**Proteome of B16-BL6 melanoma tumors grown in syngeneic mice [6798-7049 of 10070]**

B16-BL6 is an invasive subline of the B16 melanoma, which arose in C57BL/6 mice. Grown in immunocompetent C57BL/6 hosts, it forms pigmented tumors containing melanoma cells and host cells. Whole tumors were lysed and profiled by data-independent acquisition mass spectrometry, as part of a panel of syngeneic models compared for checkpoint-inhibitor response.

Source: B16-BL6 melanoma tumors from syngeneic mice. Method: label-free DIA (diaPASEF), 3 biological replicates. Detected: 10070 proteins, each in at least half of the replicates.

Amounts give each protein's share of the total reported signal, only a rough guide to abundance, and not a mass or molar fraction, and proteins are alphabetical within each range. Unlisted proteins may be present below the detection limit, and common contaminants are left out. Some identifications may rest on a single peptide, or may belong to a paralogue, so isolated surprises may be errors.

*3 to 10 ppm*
  Abcb11, Bile salt export pump
  Abhd11, sn-1-specific diacylglycerol lipase ABHD11
  Abl1, Tyrosine-protein kinase ABL1
  Acd, Adrenocortical dysplasia protein
  Acsbg1, Long-chain-fatty-acid--CoA ligase ACSBG1
  Adat2, tRNA-specific adenosine deaminase 2
  Adcy9, Adenylate cyclase type 9
  Adgrf5, Adhesion G protein-coupled receptor F5
  Adh7, All-trans-retinol dehydrogenase [NAD(+)] ADH7
  Agtpbp1, Cytosolic carboxypeptidase 1
  Aida, Axin interactor, dorsalization-associated protein
  Alas1, 5-aminolevulinate synthase, non-specific, mitochondrial
  Amot, Angiomotin
  Anapc10, Anaphase-promoting complex subunit 10
  Ankrd44, Serine/threonine-protein phosphatase 6 regulatory ankyrin repeat subunit B
  Ap4b1, AP-4 complex subunit beta-1
  Ap4e1, AP-4 complex subunit epsilon-1
  Arhgap15, Rho GTPase-activating protein 15
  Arl11, ADP-ribosylation factor-like protein 11
  Arl15, ADP-ribosylation factor-like protein 15
  Arnt, Aryl hydrocarbon receptor nuclear translocator
  Atg4c, Cysteine protease ATG4C
  Atrnl1, Attractin-like protein 1
  Axl, Tyrosine-protein kinase receptor UFO
  B3GNT2, N-acetyllactosaminide beta-1,3-N-acetylglucosaminyltransferase 2
  Bag4, BAG family molecular chaperone regulator 4
  Bbs7, BBSome complex member BBS7
  Bend3, BEN domain-containing protein 3
  Bhlhe40, Class E basic helix-loop-helix protein 40
  Borcs8, BLOC-1-related complex subunit 8
  Brd1, Bromodomain-containing protein 1
  Brwd1, Bromodomain and WD repeat-containing protein 1
  C5ar1, C5a anaphylatoxin chemotactic receptor 1
  Camkk2, Calcium/calmodulin-dependent protein kinase kinase 2
  Capn3, Calpain-3
  Ccdc158, Coiled-coil domain-containing protein 158
  Ccdc61, Centrosomal protein CCDC61
  Ccn1, CCN family member 1
  Ccn2, CCN family member 2
  Cdk12, Cyclin-dependent kinase 12
  Cdk14, Cyclin-dependent kinase 14
  Cdpf1, Cysteine-rich DPF motif domain-containing protein 1
  Ceacam1, Cell adhesion molecule CEACAM1
  Cep128, Centrosomal protein of 128 kDa
  Chd7, Chromodomain-helicase-DNA-binding protein 7
  Chn2, Beta-chimaerin
  Cisd3, CDGSH iron-sulfur domain-containing protein 3, mitochondrial
  Clmn, Calmin
  Clock, Circadian locomoter output cycles protein kaput
  Cox4i2, Cytochrome c oxidase subunit 4 isoform 2, mitochondrial
  Cramp1, Protein cramped-like
  Cthrc1, Collagen triple helix repeat-containing protein 1
  Ctsh, Pro-cathepsin H
  Ctu1, Cytoplasmic tRNA 2-thiolation protein 1
  Cyb561a3, Lysosomal membrane ascorbate-dependent ferrireductase CYB561A3
  Cyld, Ubiquitin carboxyl-terminal hydrolase CYLD
  Ddx55, ATP-dependent RNA helicase DDX55
  Ddx59, Probable ATP-dependent RNA helicase DDX59
  Dock2, Dedicator of cytokinesis protein 2
  Dtd2, D-aminoacyl-tRNA deacylase 2
  Dusp6, Dual specificity protein phosphatase 6
  Dvl3, Segment polarity protein dishevelled homolog DVL-3
  Dxo, Decapping and exoribonuclease protein
  Ecd, Protein ecdysoneless homolog
  Eif4enif1, Eukaryotic translation initiation factor 4E transporter
  Elf2, ETS-related transcription factor Elf-2
  Elk3, ETS domain-containing protein Elk-3
  Enpep, Glutamyl aminopeptidase
  Ercc2, General transcription and DNA repair factor IIH helicase subunit XPD
  Ess2, Splicing factor ESS-2 homolog
  Fam168a, Protein FAM168A
  Fam221a, Protein FAM221A
  Fam83e, Protein FAM83E
  Fars2, Phenylalanine--tRNA ligase, mitochondrial
  Fbxl6, F-box/LRR-repeat protein 6
  Fbxo38, F-box only protein 38
  Ferry3, FERRY endosomal RAB5 effector complex subunit 3
  Fn3krp, Ketosamine-3-kinase
  Foxj2, Forkhead box protein J2
  Foxj3, Forkhead box protein J3
  Fstl1, Follistatin-related protein 1
  Fyn, Tyrosine-protein kinase Fyn
  Gab2, GRB2-associated-binding protein 2
  Gabpb2, GA-binding protein subunit beta-2
  Gga3, ADP-ribosylation factor-binding protein GGA3
  Gid4, Glucose-induced degradation protein 4 homolog
  Glcci1, Glucocorticoid-induced transcript 1 protein
  Gmip, GEM-interacting protein
  Gp1ba, Platelet glycoprotein Ib alpha chain
  Gpihbp1, Glycosylphosphatidylinositol-anchored high density lipoprotein-binding protein 1
  Gpn3, GPN-loop GTPase 3
  Grk6, G protein-coupled receptor kinase 6
  Gtf2h3, General transcription factor IIH subunit 3
  Gtse1, G2 and S phase-expressed protein 1
  Hacd4, Very-long-chain (3R)-3-hydroxyacyl-CoA dehydratase 4
  Hal, Histidine ammonia-lyase
  Hemk1, MTRF1L release factor glutamine methyltransferase
  Herc6, E3 ISG15--protein ligase Herc6
  Hexim1, Protein HEXIM1
  Hhat, Protein-cysteine N-palmitoyltransferase HHAT
  Hp, Haptoglobin
  Impact, Protein IMPACT
  Inpp5f, Phosphatidylinositide phosphatase SAC2
  Kank4, KN motif and ankyrin repeat domain-containing protein 4
  Kansl3, KAT8 regulatory NSL complex subunit 3
  Leng8, Leukocyte receptor cluster member 8 homolog
  Lmcd1, LIM and cysteine-rich domains protein 1
  Lrp10, Low-density lipoprotein receptor-related protein 10
  Lrp8, Low-density lipoprotein receptor-related protein 8
  Ltf, Lactotransferrin
  Ly96, Lymphocyte antigen 96
  Map3k15, Mitogen-activated protein kinase kinase kinase 15
  Marf1, Meiosis regulator and mRNA stability factor 1
  Mast2, Microtubule-associated serine/threonine-protein kinase 2
  Maz, Myc-associated zinc finger protein
  Mbd1, Methyl-CpG-binding domain protein 1
  Mbtd1, MBT domain-containing protein 1
  Mcrs1, Microspherule protein 1
  Mettl25, Probable methyltransferase-like protein 25
  Minar1, Major intrinsically disordered Notch2-binding receptor 1
  Mon1a, Vacuolar fusion protein MON1 homolog A
  Mospd3, Motile sperm domain-containing protein 3
  Mpg, DNA-3-methyladenine glycosylase
  Mrfap1, MORF4 family-associated protein 1
  Mrpl33, Large ribosomal subunit protein bL33m
  Msl2, E3 ubiquitin-protein ligase MSL2
  Mtrfr, Mitochondrial translation release factor in rescue
  Mxi1, Max-interacting protein 1
  Myo1f, Unconventional myosin-If
  Nabp1, SOSS complex subunit B2
  Nek6, Serine/threonine-protein kinase Nek6
  Noct, Nocturnin
  Npnt, Nephronectin
  Nprl3, GATOR1 complex protein NPRL3
  Nr2c2, Nuclear receptor subfamily 2 group C member 2
  Nsun6, tRNA (cytosine(72)-C(5))-methyltransferase NSUN6
  Orc1, Origin recognition complex subunit 1
  Osbp2, Oxysterol-binding protein 2
  Osbpl3, Oxysterol-binding protein-related protein 3
  Otud7b, OTU domain-containing protein 7B
  Otulinl, Inactive ubiquitin thioesterase OTULINL
  P01671, Ig kappa chain V-III region PC 7175
  P01756, Ig heavy chain V region MOPC 104E
  Pan2, PAN2-PAN3 deadenylation complex catalytic subunit Pan2
  Pars2, Probable proline--tRNA ligase, mitochondrial
  Pax3, Paired box protein Pax-3
  Pde11a, Dual 3',5'-cyclic-AMP and -GMP phosphodiesterase 11A
  Pde4dip, Myomegalin
  Pex2, Peroxisome biogenesis factor 2
  Pgap3, GPI-specific phospholipase A2-like PGAP3
  Phka1, Phosphorylase b kinase regulatory subunit alpha, skeletal muscle isoform
  Phlda3, Pleckstrin homology-like domain family A member 3
  Phldb2, Pleckstrin homology-like domain family B member 2
  Pip4k2b, Phosphatidylinositol 5-phosphate 4-kinase type-2 beta
  Pkmyt1, Membrane-associated tyrosine- and threonine-specific cdc2-inhibitory kinase
  Plaat3, Phospholipase A and acyltransferase 3
  Plcb1, 1-phosphatidylinositol 4,5-bisphosphate phosphodiesterase beta-1
  Plcl2, Inactive phospholipase C-like protein 2
  Plekhb2, Pleckstrin homology domain-containing family B member 2
  Plekhf1, Pleckstrin homology domain-containing family F member 1
  Plekhg3, Pleckstrin homology domain-containing family G member 3
  Polr2m, DNA-directed RNA polymerase II subunit GRINL1A
  Polr3k, DNA-directed RNA polymerase III subunit RPC10
  Pomp, Proteasome maturation protein
  Pomt1, Protein O-mannosyl-transferase 1
  Pop5, Ribonuclease P/MRP protein subunit POP5
  Pptc7, Protein phosphatase PTC7 homolog
  Prelid2, PRELI domain-containing protein 2
  Prkrip1, PRKR-interacting protein 1
  Prkx, cAMP-dependent protein kinase catalytic subunit PRKX
  Prom1, Prominin-1
  Psmg3, Proteasome assembly chaperone 3
  Pstpip1, Proline-serine-threonine phosphatase-interacting protein 1
  Q3TTL0, Uncharacterized protein C3orf38 homolog
  Rab28, Ras-related protein Rab-28
  Rab3ip, Rab-3A-interacting protein
  Rfng, Beta-1,3-N-acetylglucosaminyltransferase radical fringe
  Rgs19, Regulator of G-protein signaling 19
  Rnf128, E3 ubiquitin-protein ligase RNF128
  Rnf149, E3 ubiquitin-protein ligase RNF149
  Rnf31, E3 ubiquitin-protein ligase RNF31
  Rpe, Ribulose-phosphate 3-epimerase
  Rttn, Rotatin
  Rusc2, AP-4 complex accessory subunit RUSC2
  Samd4b, Protein Smaug homolog 2
  Septin5, Septin-5
  Sestd1, SEC14 domain and spectrin repeat-containing protein 1
  Sh3bgrl2, SH3 domain-binding glutamic acid-rich-like protein 2
  Slc14a1, Urea transporter 1
  Slc17a5, Sialin
  Slc18b1, MFS-type transporter SLC18B1
  Slc20a1, Sodium-dependent phosphate transporter 1
  Slc25a30, Kidney mitochondrial carrier protein 1
  Slc25a32, Solute carrier family 25 member 32
  Slc26a2, Sulfate transporter
  Slc28a2, Sodium/nucleoside cotransporter 2
  Smim1, Small integral membrane protein 1
  Smim29, Small integral membrane protein 29
  Smpd3, Sphingomyelin phosphodiesterase 3
  Smpdl3b, Acid sphingomyelinase-like phosphodiesterase 3b
  Smurf2, E3 ubiquitin-protein ligase SMURF2
  Snx24, Sorting nexin-24
  Snx29, Sorting nexin-29
  Snx33, Sorting nexin-33
  Sppl3, Signal peptide peptidase-like 3
  Stxbp4, Syntaxin-binding protein 4
  Sugp2, SURP and G-patch domain-containing protein 2
  Supt7l, STAGA complex 65 subunit gamma
  Tbc1d25, TBC1 domain family member 25
  Tbl1xr1, F-box-like/WD repeat-containing protein TBL1XR1
  Tgfb1, Transforming growth factor beta-1 proprotein
  Them4, Acyl-coenzyme A thioesterase THEM4
  Thg1l, Probable tRNA(His) guanylyltransferase
  Tk2, Thymidine kinase 2, mitochondrial
  Tm2d1, TM2 domain-containing protein 1
  Tmcc1, Transmembrane and coiled-coil domains protein 1
  Tmem35b, Transmembrane protein 35B
  Tnrc6a, Trinucleotide repeat-containing gene 6A protein
  Traf4, TNF receptor-associated factor 4
  Traf7, E3 ubiquitin-protein ligase TRAF7
  Trak1, Trafficking kinesin-binding protein 1
  Trappc6a, Trafficking protein particle complex subunit 6A
  Trim3, Tripartite motif-containing protein 3
  Trub2, Pseudouridylate synthase TRUB2, mitochondrial
  Tsku, Tsukushi
  Ttc33, Tetratricopeptide repeat protein 33
  Ttc38, Tetratricopeptide repeat protein 38
  Tubgcp5, Gamma-tubulin complex component 5
  Twsg1, Twisted gastrulation protein homolog 1
  Txnip, Thioredoxin-interacting protein
  Tyk2, Non-receptor tyrosine-protein kinase TYK2
  Ube3b, Ubiquitin-protein ligase E3B
  Ubr3, E3 ubiquitin-protein ligase UBR3
  Uimc1, BRCA1-A complex subunit RAP80
  Ung, Uracil-DNA glycosylase
  Wdr73, Integrator complex assembly factor WDR73
  Wrap53, Telomerase Cajal body protein 1
  Wtip, Wilms tumor protein 1-interacting protein
  Xpc, DNA repair protein complementing XP-C cells homolog
  Xylb, Xylulose kinase
  Xylt2, Xylosyltransferase 2
  Ydjc, Carbohydrate deacetylase
  Yeats2, YEATS domain-containing protein 2
  Zc3h10, Zinc finger CCCH domain-containing protein 10
  Zdhhc16, Palmitoyltransferase ZDHHC16
  Zdhhc4, Palmitoyltransferase ZDHHC4
  Zfand1, AN1-type zinc finger protein 1
  Zfp36l2, mRNA decay activator protein ZFP36L2
  Zmynd11, Zinc finger MYND domain-containing protein 11
  Znf148, Zinc finger protein 148
  Znf467, Zinc finger protein 467
  Znf787, Zinc finger protein 787